## Arabidopsis thaliana CRWN3 (Protein CROWDED NUCLEI 3) [Q9CA42]

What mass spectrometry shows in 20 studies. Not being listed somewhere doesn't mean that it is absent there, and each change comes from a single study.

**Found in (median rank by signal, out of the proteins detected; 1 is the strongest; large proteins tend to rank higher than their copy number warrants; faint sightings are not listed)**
cultured cells  no. 2100 of 5100 (2 studies)
seedling  no. 2800 of 5800 (3 studies, 2200 to 3500)
whole plant  no. 4400 of 10000 (1 study)
root  no. 3700 of 6600 (3 studies, 1900 to 3900)
seed  no. 4100 of 7800 (1 study)
shoot  no. 3600 of 5300 (2 studies, 2900 to 4300)

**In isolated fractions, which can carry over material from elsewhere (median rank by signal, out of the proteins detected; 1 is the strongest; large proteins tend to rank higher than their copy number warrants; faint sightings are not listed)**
leaf nuclei, nuclear extract  no. 98 of 1600 (1 study)
chloroplasts  no. 450 of 3700 (1 study)
inflorescence, nuclei-enriched extract  no. 770 of 3200 (1 study)

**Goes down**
lon1-1 mutant vs wild type Col-0 [8-day-old dark-grown seedlings of Arabidopsis thaliana]: 1.5-fold (n=3)
nitrogen starvation vs control with nitrogen [Arabidopsis thaliana Col-0 plants]: 2.1-fold (n=4)
nitrogen starvation vs control with nitrogen, in atg5 knockout [Arabidopsis thaliana plants]: 2.4-fold (n=4)
nitrogen starvation vs control with nitrogen, in atg7 knockout [Arabidopsis thaliana plants]: 1.9-fold (n=4)
nitrogen starvation vs control with nitrogen, in atg8 nine-gene mutant [Arabidopsis thaliana plants]: 2.6-fold (n=4)

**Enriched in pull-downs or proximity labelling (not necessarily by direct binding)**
CASP1-TurboID vs plasma membrane TurboID (SYP122) [streptavidin pull-downs from roots of Arabidopsis thaliana seedlings fed biotin]: quantified only in CASP1-TurboID (n=3)
nuclear TurboID-YFP-NLS vs wild type, both with 50 µM biotin for 3 h [streptavidin pull-downs from 5-day-old Arabidopsis thaliana seedlings]: quantified only in nuclear TbID 3 h (n=3)
GBPL3-TurboID-3HA pull-down vs wild-type control pull-down [streptavidin pull-downs from biotin-treated 7-day-old Arabidopsis thaliana seedlings]: quantified only in GBPL3 bait (n=2)
PNET1-TurboID pull-down vs wild type [streptavidin pull-downs of biotinylated proteins from 4-day-old Arabidopsis thaliana seedlings]: quantified only in PNET1-TurboID (n=2)
CRWN1-TurboID pull-down vs wild-type control [streptavidin pull-downs from one-week-old Arabidopsis thaliana seedlings]: quantified only in CRWN1 bait (n=3)
CRWN2-TurboID pull-down vs wild-type control [streptavidin pull-downs from one-week-old Arabidopsis thaliana seedlings]: quantified only in CRWN2 bait (n=3)
CRWN3-TurboID pull-down vs wild-type control [streptavidin pull-downs from one-week-old Arabidopsis thaliana seedlings]: quantified only in CRWN3 bait (n=3)
histone H2B-TurboID pull-down vs nuclear TurboID-YFP control [biotin-labelled streptavidin pull-downs from transgenic Arabidopsis thaliana seedlings expressing nuclear TurboID-YFP]: 2.7-fold (n=3)

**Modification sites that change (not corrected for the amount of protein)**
S807 phosphorylation (Q9CA42): phosphate vs phosphate-starved [Arabidopsis thaliana suspension cell cultures]: 4-fold lower (n=4)
S808 phosphorylation (Q9CA42): phosphate vs phosphate-starved [Arabidopsis thaliana suspension cell cultures]: 3.5-fold lower (n=4)
S808 phosphorylation (Q9CA42): phosphite vs phosphate-starved [Arabidopsis thaliana suspension cell cultures]: 2.5-fold lower (n=3)
S813 phosphorylation (Q9CA42): phosphate vs phosphate-starved [Arabidopsis thaliana suspension cell cultures]: 5.4-fold lower (n=4)
S818 phosphorylation (Q9CA42): phosphate vs phosphate-starved [Arabidopsis thaliana suspension cell cultures]: 3.4-fold lower (n=4)